Title: Cedrela fissilis in vitro shoots: effect of D-arginine on the proteome under benzyladenine and putrescine

Two sets of Cedrela fissilis shoots were grown in vitro for 30 days on MS medium containing 2.5 µM 6-benzyladenine and 2.5 mM putrescine. One set also received 5 mM D-arginine, an inhibitor of putrescine biosynthesis. In this species D-arginine lowered the activities of arginine and ornithine decarboxylase, reduced free putrescine in the shoots and shortened them. Whole shoots with leaves and apical meristems were compared by label-free proteomics.

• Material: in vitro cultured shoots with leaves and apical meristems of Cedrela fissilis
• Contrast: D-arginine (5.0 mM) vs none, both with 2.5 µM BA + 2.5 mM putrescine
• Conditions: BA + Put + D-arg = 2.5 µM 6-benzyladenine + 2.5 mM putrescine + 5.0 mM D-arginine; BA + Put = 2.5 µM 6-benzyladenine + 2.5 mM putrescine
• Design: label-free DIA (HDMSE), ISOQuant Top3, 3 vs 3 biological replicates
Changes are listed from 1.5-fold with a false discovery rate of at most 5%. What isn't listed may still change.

Of 923 proteins compared, 140 were higher and 93 lower in “BA + Put + D-arg” than in “BA + Put”.

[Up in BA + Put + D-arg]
ATP-dependent zinc metalloprotease FTSH, chloroplastic (Ce_fissilis.010661.1): 4.8×, 3/3 agree; Probable cinnamyl alcohol dehydrogenase 9 (Ce_fissilis.009303.1): 4.6×, 3/3 agree; D-3-phosphoglycerate dehydrogenase 3, chloroplastic (Ce_fissilis.001088.1): 4.6×, 3/3 agree; Probable aquaporin PIP1-2 (Ce_fissilis.013279.1): 4.6×, 3/3 agree; Dipeptidyl aminopeptidase BIII (Ce_fissilis.018441.1): 3.9×, 3/3 agree; Glutamine synthetase cytosolic isozyme 2 (Ce_fissilis.008404.1): 3.9×, 3/3 agree; Pyrophosphate--fructose 6-phosphate 1-phosphotransferase subunit beta (Ce_fissilis.001873.1): 3.4×, 3/3 agree; Phosphoglucomutase, chloroplastic (Ce_fissilis.011316.1): 3.3×, 3/3 agree; Pyruvate kinase, cytosolic isozyme (Ce_fissilis.012678.1): 3.3×, 3/3 agree; Delta-aminolevulinic acid dehydratase 1, chloroplastic (Ce_fissilis.014909.1): 3.3×, 3/3 agree; Ras-related protein RABA5d (Ce_fissilis.015416.1): 3.2×, 3/3 agree; ATP synthase gamma chain, chloroplastic (Ce_fissilis.008775.1): 3.2×, 3/3 agree; Protein TIC 62, chloroplastic (Ce_fissilis.000726.3): 3.1×, 3/3 agree; Sorbitol dehydrogenase (Ce_fissilis.007803.1): 3×, 3/3 agree; Dihydrolipoyllysine-residue acetyltransferase component 2 of pyruvate dehydrogenase complex, mitochondrial (Ce_fissilis.001068.1): 2.8×, 3/3 agree; DUF642 domain-containing protein (Ce_fissilis.015745.1): 2.8×, 3/3 agree; Aspartate aminotransferase, chloroplastic (Ce_fissilis.015643.1): 2.8×, 3/3 agree; Mitochondrial import receptor subunit TOM40-1 (Ce_fissilis.001378.1): 2.7×, 3/3 agree; 30S ribosomal protein 2, chloroplastic (Ce_fissilis.006346.1): 2.7×, 3/3 agree; Putative lactoylglutathione lyase (Ce_fissilis.016305.1): 2.7×, 3/3 agree; Formate dehydrogenase, mitochondrial (Ce_fissilis.002280.1): 2.7×, 3/3 agree; Delta-1-pyrroline-5-carboxylate dehydrogenase 12A1, mitochondrial (Ce_fissilis.013428.3): 2.7×, 3/3 agree; Ketol-acid reductoisomerase, chloroplastic (Ce_fissilis.003226.1): 2.7×, 3/3 agree; 1-aminocyclopropane-1-carboxylate oxidase (Ce_fissilis.015354.1): 2.6×, 3/3 agree; Glutamate--glyoxylate aminotransferase 2 (Ce_fissilis.012369.1): 2.6×, 3/3 agree; Protochlorophyllide reductase, chloroplastic (Ce_fissilis.000324.1): 2.6×, 3/3 agree; Tubulin alpha-3 chain (Ce_fissilis.006082.1): 2.6×, 3/3 agree; Chlorophyll a-b binding protein CP29.2, chloroplastic (Ce_fissilis.015248.1): 2.5×, 3/3 agree; Plastocyanin A, chloroplastic (Ce_fissilis.014405.1): 2.5×, 3/3 agree.
Actin-97 (Ce_fissilis.012078.2): 2.5×, 3/3 agree; Superoxide dismutase (Ce_fissilis.010672.2): 2.5×, 3/3 agree; Epoxide hydrolase A (Ce_fissilis.005981.1): 2.5×, 3/3 agree; Phosphoglucomutase, cytoplasmic (Ce_fissilis.009200.1): 2.5×, 3/3 agree; Chaperonin CPN60-2, mitochondrial (Ce_fissilis.009699.1): 2.5×, 3/3 agree; UDP-glucose 6-dehydrogenase 1 (Ce_fissilis.000235.1): 2.4×, 3/3 agree; Ce_fissilis.016594.1: 2.4×, 3/3 agree; Chaperonin 60 subunit beta 1, chloroplastic (Ce_fissilis.001833.1): 2.4×, 3/3 agree; Proteasome subunit alpha type-6 (Ce_fissilis.018172.2): 2.4×, 3/3 agree; T-complex protein 1 subunit theta (Ce_fissilis.012740.1): 2.4×, 3/3 agree; D-3-phosphoglycerate dehydrogenase 2, chloroplastic (Ce_fissilis.001617.1): 2.3×, 3/3 agree; NADP-dependent glyceraldehyde-3-phosphate dehydrogenase (Ce_fissilis.001377.3): 2.3×, 3/3 agree; Inositol-3-phosphate synthase (Ce_fissilis.001629.1): 2.3×, 3/3 agree; ATP synthase subunit beta, mitochondrial (Ce_fissilis.009377.1): 2.3×, 3/3 agree; Probable plastid-lipid-associated protein 4, chloroplastic (Ce_fissilis.001012.1): 2.3×, 3/3 agree; Glutamine synthetase leaf isozyme, chloroplastic (Ce_fissilis.008156.1): 2.3×, 3/3 agree; D-3-phosphoglycerate dehydrogenase 1, chloroplastic (Ce_fissilis.013598.1): 2.3×, 3/3 agree; Peroxisomal (S)-2-hydroxy-acid oxidase (Ce_fissilis.015714.1): 2.3×, 3/3 agree; Late embryogenesis abundant protein Lea14-A (Ce_fissilis.008921.1): 2.3×, 3/3 agree; Probable UDP-arabinopyranose mutase 2 (Ce_fissilis.016893.2): 2.3×, 3/3 agree; Betaine aldehyde dehydrogenase 1, chloroplastic (Ce_fissilis.006783.1): 2.2×, 3/3 agree; Probable lactoylglutathione lyase, chloroplastic (Ce_fissilis.016304.2): 2.2×, 3/3 agree; Elongation factor Tu, chloroplastic (Ce_fissilis.001259.1): 2.2×, 3/3 agree; S-formylglutathione hydrolase (Ce_fissilis.014984.2): 2.2×, 3/3 agree; Probable aldehyde dehydrogenase (Ce_fissilis.013428.1): 2.2×, 3/3 agree; NADH dehydrogenase [ubiquinone] 1 alpha subcomplex subunit 9, mitochondrial (Ce_fissilis.012940.1): 2.2×, 3/3 agree; Bifunctional dTDP-4-dehydrorhamnose 3,5-epimerase/dTDP-4-dehydrorhamnose reductase (Ce_fissilis.012355.1): 2.2×, 3/3 agree; Beta-glucosidase BoGH3B (Ce_fissilis.005621.1): 2.2×, 3/3 agree; Formate--tetrahydrofolate ligase (Ce_fissilis.003264.1): 2.2×, 3/3 agree.
Chlorophyll a-b binding protein CP29.3, chloroplastic (Ce_fissilis.008189.1): 2.2×, 3/3 agree; Protochlorophyllide reductase, chloroplastic (Ce_fissilis.014837.1): 2.2×, 3/3 agree; Stromal 70 kDa heat shock-related protein, chloroplastic (Ce_fissilis.014222.2): 2.2×, 3/3 agree; Alcohol dehydrogenase class-3 (Ce_fissilis.002416.1): 2.1×, 3/3 agree; L-ascorbate peroxidase, cytosolic (Ce_fissilis.017763.1): 2.1×, 3/3 agree; RNA-binding protein CP33, chloroplastic (Ce_fissilis.017489.2): 2.1×, 3/3 agree; Serine--glyoxylate aminotransferase (Ce_fissilis.011703.1): 2.1×, 3/3 agree; Lactoylglutathione lyase (Ce_fissilis.010244.1): 2.1×, 3/3 agree; 2-keto-3-deoxy-L-rhamnonate aldolase (Ce_fissilis.017839.2): 2.1×, 3/3 agree; 30S ribosomal protein S1, chloroplastic (Ce_fissilis.016645.1): 2×, 3/3 agree; Ras-related protein RABC1 (Ce_fissilis.012813.1): 2×, 3/3 agree; Enoyl-[acyl-carrier-protein] reductase (Ce_fissilis.011057.1): 2×, 3/3 agree; Copper chaperone for superoxide dismutase, chloroplastic/cytosolic (Ce_fissilis.003586.1): 2×, 3/3 agree; UPF0603 protein At1g54780, chloroplastic (Ce_fissilis.013080.1): 2×, 3/3 agree; (S)-2-hydroxy-acid oxidase GLO1 (Ce_fissilis.015713.1): 2×, 3/3 agree; Elongation factor Tu, mitochondrial (Ce_fissilis.001261.1): 2×, 3/3 agree; GDSL esterase/lipase CPRD49 (Ce_fissilis.018523.1): 2×, 3/3 agree; Glutamate-1-semialdehyde 2,1-aminomutase, chloroplastic (Ce_fissilis.011909.1): 2×, 3/3 agree; Red chlorophyll catabolite reductase, chloroplastic (Ce_fissilis.012520.1): 1.9×, 3/3 agree; Phosphoglycerate kinase 2, chloroplastic (Ce_fissilis.007229.1): 1.9×, 3/3 agree; Beta-hexosaminidase 2 (Ce_fissilis.001841.2): 1.9×, 3/3 agree; Chlorophyll a-b binding protein 16, chloroplastic (Ce_fissilis.005035.1): 1.9×, 3/3 agree; Serine/threonine-protein phosphatase PP2A-3 catalytic subunit (Ce_fissilis.014280.2): 1.9×, 3/3 agree; UDP-glucose 6-dehydrogenase 1 (Ce_fissilis.011362.1): 1.9×, 3/3 agree; UTP--glucose-1-phosphate uridylyltransferase (Ce_fissilis.009906.2): 1.9×, 3/3 agree; Tubulin beta-1 chain (Ce_fissilis.014995.2): 1.9×, 3/3 agree; Methionine gamma-lyase (Ce_fissilis.014973.1): 1.9×, 3/3 agree; Photosystem I reaction center subunit III, chloroplastic (Ce_fissilis.003800.3): 1.9×, 3/3 agree; Fructose-1,6-bisphosphatase, chloroplastic (Ce_fissilis.018977.1): 1.8×, 3/3 agree.
Chlorophyll a-b binding protein 3, chloroplastic (Ce_fissilis.000008.1): 1.8×, 3/3 agree; NADH-cytochrome b5 reductase-like protein (Ce_fissilis.011805.1): 1.8×, 3/3 agree; Ribulose bisphosphate carboxylase/oxygenase activase 1, chloroplastic (Ce_fissilis.018513.1): 1.8×, 3/3 agree; Chloroplast envelope quinone oxidoreductase homolog (Ce_fissilis.015356.1): 1.8×, 3/3 agree; Ras-related protein RABA3 (Ce_fissilis.009955.1): 1.8×, 3/3 agree; Beta-hexosaminidase 1 (Ce_fissilis.000204.1): 1.8×, 3/3 agree; Heme-binding-like protein At3g10130, chloroplastic (Ce_fissilis.003443.1): 1.8×, 3/3 agree; Transaldolase (Ce_fissilis.004237.1): 1.8×, 3/3 agree; Omega-amidase, chloroplastic (Ce_fissilis.018158.1): 1.8×, 3/3 agree; 14-3-3 protein 4 (Ce_fissilis.010535.1): 1.8×, 3/3 agree; 2-hydroxyacyl-CoA lyase (Ce_fissilis.006652.1): 1.8×, 3/3 agree; Beta-galactosidase 10 (Ce_fissilis.015677.1): 1.7×, 3/3 agree; Alpha-galactosidase 1 (Ce_fissilis.000745.1): 1.7×, 3/3 agree; Glutamate-1-semialdehyde 2,1-aminomutase, chloroplastic (Ce_fissilis.011909.2): 1.7×, 3/3 agree; Peptidyl-prolyl cis-trans isomerase CYP19-3 (Ce_fissilis.001041.1): 1.7×, 3/3 agree; RuBisCO large subunit-binding protein subunit alpha, chloroplastic (Ce_fissilis.007253.1): 1.7×, 3/3 agree; 3-oxoacyl-[acyl-carrier-protein] synthase I, chloroplastic (Ce_fissilis.016174.1): 1.7×, 3/3 agree; Protein MET1, chloroplastic (Ce_fissilis.011400.1): 1.7×, 3/3 agree; Glycerate dehydrogenase HPR, peroxisomal (Ce_fissilis.001892.1): 1.7×, 3/3 agree; Phosphoribulokinase, chloroplastic (Ce_fissilis.002774.1): 1.7×, 3/3 agree; Succinate--CoA ligase (Ce_fissilis.014022.1): 1.7×, 3/3 agree; Transketolase-2, chloroplastic (Ce_fissilis.005337.1): 1.7×, 3/3 agree; Chlorophyll a-b binding protein CP24 10A, chloroplastic (Ce_fissilis.003105.1): 1.7×, 3/3 agree; Eukaryotic initiation factor 4A-14 (Ce_fissilis.000055.1): 1.7×, 3/3 agree; Probable pyridoxal 5'-phosphate synthase subunit PDX1 (Ce_fissilis.018290.1): 1.7×, 3/3 agree; UDP-D-apiose/UDP-D-xylose synthase 2 (Ce_fissilis.003776.1): 1.7×, 3/3 agree; Guanine nucleotide-binding protein subunit beta-like protein (Ce_fissilis.004112.2): 1.7×, 3/3 agree; Alpha carbonic anhydrase 7 (Ce_fissilis.007257.1): 1.7×, 3/3 agree; Malate dehydrogenase, glyoxysomal (Ce_fissilis.014972.1): 1.7×, 3/3 agree.
Beta carbonic anhydrase 1, chloroplastic (Ce_fissilis.016967.1): 1.6×, 3/3 agree; Thylakoid lumenal protein TL20.3, chloroplastic (Ce_fissilis.018680.1): 1.6×, 3/3 agree; Uncharacterized protein At2g37660, chloroplastic (Ce_fissilis.005797.1): 1.6×, 3/3 agree; Dihydroxy-acid dehydratase, chloroplastic (Ce_fissilis.000685.1): 1.6×, 3/3 agree; 2-dehydro-3-deoxyphosphooctonate aldolase 1 (Ce_fissilis.004678.1): 1.6×, 3/3 agree; Beta-galactosidase 9 (Ce_fissilis.007214.1): 1.6×, 3/3 agree; Protein DNA-DAMAGE INDUCIBLE 1 (Ce_fissilis.010805.1): 1.6×, 3/3 agree; ATP-dependent (S)-NAD(P)H-hydrate dehydratase (Ce_fissilis.008972.1): 1.6×, 3/3 agree; Calreticulin-1 (Ce_fissilis.015546.1): 1.6×, 3/3 agree; S-adenosylmethionine synthase 1 (Ce_fissilis.004789.1): 1.6×, 3/3 agree; Isocitrate dehydrogenase (Ce_fissilis.014602.1): 1.6×, 3/3 agree; 2-alkenal reductase (NADP(+)-dependent) (Ce_fissilis.014569.1): 1.6×, 3/3 agree; 1-deoxy-D-xylulose 5-phosphate reductoisomerase, chloroplastic (Ce_fissilis.018517.1): 1.6×, 3/3 agree; PsbP domain-containing protein 4, chloroplastic (Ce_fissilis.012487.1): 1.6×, 3/3 agree; Protein SUPPRESSOR OF QUENCHING 1, chloroplastic (Ce_fissilis.007876.2): 1.6×, 3/3 agree; Aspartic proteinase nepenthesin-1 (Ce_fissilis.010053.1): 1.6×, 3/3 agree; Fructose-bisphosphate aldolase 6, cytosolic (Ce_fissilis.013557.1): 1.6×, 3/3 agree; V-type proton ATPase catalytic subunit A (Ce_fissilis.011699.1): 1.6×, 3/3 agree; Proteasome subunit beta type-7-B (Ce_fissilis.017755.1): 1.6×, 3/3 agree; Soluble inorganic pyrophosphatase 6, chloroplastic (Ce_fissilis.002278.1): 1.6×, 3/3 agree; 3-isopropylmalate dehydratase large subunit, chloroplastic (Ce_fissilis.010435.1): 1.5×, 3/3 agree; Protein STRICTOSIDINE SYNTHASE-LIKE 4 (Ce_fissilis.017138.1): 1.5×, 3/3 agree; Fructose-bisphosphate aldolase, cytoplasmic isozyme 1 (Ce_fissilis.001130.1): 1.5×, 3/3 agree.

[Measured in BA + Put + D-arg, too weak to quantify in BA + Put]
Mitochondrial phosphate carrier protein 3, mitochondrial (Ce_fissilis.016558.1): 3/3 replicates.

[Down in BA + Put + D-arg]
Peroxidase 15 (Ce_fissilis.015096.1): 9.7×, 3/3 agree; Wound-induced protein WIN2 (Ce_fissilis.000573.1): 9.5×, 3/3 agree; Cysteine proteinase inhibitor (Ce_fissilis.018028.1): 5.3×, 3/3 agree; Basic endochitinase A (Ce_fissilis.003483.1): 4.4×, 3/3 agree; EG45-like domain containing protein (Ce_fissilis.009589.1): 4.2×, 3/3 agree; Peroxidase 15 (Ce_fissilis.013923.1): 4.1×, 3/3 agree; Ce_fissilis.014316.2: 3.8×, 3/3 agree; Putative methyltransferase DDB_G0268948 (Ce_fissilis.005901.1): 3.5×, 3/3 agree; calcium-binding EF hand family protein (Ce_fissilis.008123.1): 3.5×, 3/3 agree; Osmotin-like protein OSML13 (Ce_fissilis.006379.1): 3.4×, 3/3 agree; Thylakoid lumenal 17.4 kDa protein, chloroplastic (Ce_fissilis.007709.1): 3.2×, 3/3 agree.
Chitinase 4 (Ce_fissilis.013029.1): 3.2×, 3/3 agree; Probable inactive purple acid phosphatase 27 (Ce_fissilis.013421.1): 3.1×, 3/3 agree; Basic secretory protease (Ce_fissilis.000292.1): 2.9×, 3/3 agree; Germin-like protein subfamily 1 member 13 (Ce_fissilis.002863.1): 2.7×, 3/3 agree; Chitinase 4 (Ce_fissilis.013030.1): 2.4×, 3/3 agree; Probable chalcone--flavonone isomerase 3 (Ce_fissilis.003219.1): 2.4×, 3/3 agree; Chalcone--flavonone isomerase (Ce_fissilis.015956.1): 2.4×, 3/3 agree; Ras-related protein RABA4d (Ce_fissilis.010874.2): 2.3×, 3/3 agree; Inositol monophosphatase (Ce_fissilis.015180.1): 2.3×, 3/3 agree; Cell division protein FtsZ homolog 1, chloroplastic (Ce_fissilis.008052.1): 2.3×, 3/3 agree; Kunitz trypsin inhibitor 2 (Ce_fissilis.007218.1): 2.3×, 3/3 agree.
Basic form of pathogenesis-related protein 1 (Ce_fissilis.006501.1): 2.3×, 3/3 agree; Ce_fissilis.018951.1: 2.2×, 3/3 agree; Protein YLS3 (Ce_fissilis.017575.1): 2.2×, 3/3 agree; ADP-ribosylation factor-like protein 8a (Ce_fissilis.012754.1): 2.1×, 3/3 agree; Probable fructokinase-7 (Ce_fissilis.018544.1): 2.1×, 3/3 agree; Polygalacturonase inhibitor (Ce_fissilis.003326.2): 2.1×, 3/3 agree; UPF0587 protein C1orf123 homolog (Ce_fissilis.013656.1): 2.1×, 3/3 agree; Tubulin beta-1 chain (Ce_fissilis.006997.1): 2.1×, 3/3 agree; UDP-glucose 6-dehydrogenase 5 (Ce_fissilis.000234.1): 2.1×, 3/3 agree; Mitochondrial pyruvate carrier 4 (Ce_fissilis.009638.1): 2.1×, 3/3 agree; Auxin-induced in root cultures protein 12 (Ce_fissilis.015339.1): 2.1×, 3/3 agree.
NADH-ubiquinone oxidoreductase 20.9 kDa subunit (Ce_fissilis.000218.1): 2.1×, 3/3 agree; Cyclase-like protein 2 (Ce_fissilis.018164.1): 2.1×, 3/3 agree; hypothetical protein EZV62_013045 (Ce_fissilis.002231.1): 2×, 3/3 agree; Thiol protease aleurain (Ce_fissilis.018863.1): 2×, 3/3 agree; ADP-ribosylation factor 1 (Ce_fissilis.009793.1): 2×, 3/3 agree; Cysteine proteinase RD21A (Ce_fissilis.006464.1): 2×, 3/3 agree; Subtilisin-like protease SBT1.7 (Ce_fissilis.017159.1): 1.9×, 3/3 agree; Short-chain dehydrogenase reductase 3b (Ce_fissilis.017206.1): 1.9×, 3/3 agree; Bark storage protein A (Ce_fissilis.003765.1): 1.9×, 3/3 agree; Glucan endo-1,3-beta-glucosidase, basic vacuolar isoform (Ce_fissilis.003975.1): 1.9×, 3/3 agree; Peptidyl-prolyl cis-trans isomerase FKBP12 (Ce_fissilis.018743.1): 1.9×, 3/3 agree.
Glucan endo-1,3-beta-glucosidase (Ce_fissilis.007193.1): 1.9×, 3/3 agree; Nuclear transport factor 2B (Ce_fissilis.012147.1): 1.9×, 3/3 agree; MLP-like protein 43 (Ce_fissilis.003571.1): 1.9×, 3/3 agree; Expansin-like B1 (Ce_fissilis.010254.1): 1.8×, 3/3 agree; Tubulin beta-2 chain (Ce_fissilis.014997.1): 1.8×, 3/3 agree; Fasciclin-like arabinogalactan protein 2 (Ce_fissilis.003143.1): 1.8×, 3/3 agree; ferredoxin-related (Ce_fissilis.011506.1): 1.8×, 3/3 agree; DNA damage-repair/toleration protein DRT100 (Ce_fissilis.013717.1): 1.8×, 3/3 agree; Tropinone reductase homolog At5g06060 (Ce_fissilis.010976.1): 1.8×, 3/3 agree; Germin-like protein subfamily 1 member 14 (Ce_fissilis.006015.1): 1.8×, 3/3 agree; Endochitinase (Ce_fissilis.003482.2): 1.8×, 3/3 agree.
Putative 3,4-dihydroxy-2-butanone kinase (Ce_fissilis.008066.1): 1.8×, 3/3 agree; Gamma-interferon-responsive lysosomal thiol protein (Ce_fissilis.002804.1): 1.8×, 3/3 agree; EG45-like domain containing protein 2 (Ce_fissilis.011188.1): 1.7×, 3/3 agree; MFP1 attachment factor 1 (Ce_fissilis.010718.1): 1.7×, 3/3 agree; Probable NADH dehydrogenase [ubiquinone] 1 alpha subcomplex subunit 5, mitochondrial (Ce_fissilis.014756.1): 1.7×, 3/3 agree; Profilin-2 (Ce_fissilis.011671.1): 1.7×, 3/3 agree; Polyadenylate-binding protein RBP45B (Ce_fissilis.014612.1): 1.7×, 3/3 agree; Secoisolariciresinol dehydrogenase (Ce_fissilis.004356.1): 1.7×, 3/3 agree; Kunitz trypsin inhibitor 2 (Ce_fissilis.013196.1): 1.7×, 3/3 agree; Ras-related protein RABD1 (Ce_fissilis.014380.1): 1.7×, 3/3 agree; Small nuclear ribonucleoprotein-associated protein B' (Ce_fissilis.018570.1): 1.7×, 3/3 agree.
Ras-related protein RABA5a (Ce_fissilis.000226.1): 1.7×, 3/3 agree; Translocon-associated protein subunit alpha (Ce_fissilis.003890.1): 1.7×, 3/3 agree; Ras-related protein Rab7 (Ce_fissilis.001393.1): 1.7×, 3/3 agree; Basic 7S globulin (Ce_fissilis.015306.1): 1.7×, 3/3 agree; 60S acidic ribosomal protein P3-2 (Ce_fissilis.016453.1): 1.7×, 3/3 agree; Protein SRC2 (Ce_fissilis.004604.1): 1.6×, 3/3 agree; Ubiquitin receptor RAD23c (Ce_fissilis.004398.1): 1.6×, 3/3 agree; Major allergen Pru ar 1 (Ce_fissilis.003786.1): 1.6×, 3/3 agree; Probable beta-D-xylosidase 5 (Ce_fissilis.011054.1): 1.6×, 3/3 agree; Probable polygalacturonase (Ce_fissilis.012091.1): 1.6×, 3/3 agree; Protein of unknown function (DUF674) (Ce_fissilis.010352.1): 1.6×, 3/3 agree.
Profilin-4 (Ce_fissilis.007056.1): 1.6×, 3/3 agree; Pathogenesis-related protein 1 (Ce_fissilis.017212.1): 1.6×, 3/3 agree; Phosphoribosylformylglycinamidine cyclo-ligase, chloroplastic/mitochondrial (Ce_fissilis.001096.1): 1.6×, 3/3 agree; Elicitor-responsive protein 3 (Ce_fissilis.006549.1): 1.6×, 3/3 agree; Peptide methionine sulfoxide reductase B5 (Ce_fissilis.001171.1): 1.6×, 3/3 agree; Chlorophyll a-b binding protein, chloroplastic (Ce_fissilis.009686.1): 1.6×, 3/3 agree; Protein of unknown function, DUF642 (Ce_fissilis.018305.1): 1.6×, 3/3 agree; Probable steroid-binding protein 3 (Ce_fissilis.013094.1): 1.6×, 3/3 agree; EEF1A lysine methyltransferase 2 (Ce_fissilis.018337.1): 1.6×, 3/3 agree; 26S proteasome non-ATPase regulatory subunit 8 homolog A (Ce_fissilis.007644.1): 1.6×, 3/3 agree; PI-PLC X domain-containing protein At5g67130 (Ce_fissilis.003492.1): 1.5×, 3/3 agree.
Eukaryotic translation initiation factor 3 subunit F (Ce_fissilis.012548.1): 1.5×, 3/3 agree; Serine carboxypeptidase-like 46 (Ce_fissilis.018214.2): 1.5×, 3/3 agree; Glucan endo-1,3-beta-glucosidase 4 (Ce_fissilis.001287.1): 1.5×, 3/3 agree; Aspartic proteinase A1 (Ce_fissilis.013077.1): 1.5×, 3/3 agree; Aspartate aminotransferase, cytoplasmic (Ce_fissilis.018656.1): 1.5×, 3/3 agree.

Shoots given D-arginine have lower levels of many defence and pathogenesis-related proteins, including chitinases, osmotin-like protein, pathogenesis-related protein 1, wound-induced protein WIN2, protease inhibitors and peroxidase 15. Their higher proteins are mostly enzymes of primary and plastid metabolism, among them several steps of chlorophyll synthesis (delta-aminolevulinic acid dehydratase, glutamate-1-semialdehyde aminomutase and protochlorophyllide reductase). Because the treated shoots were also shorter, some of these differences may reflect their altered growth and development rather than a direct effect of putrescine.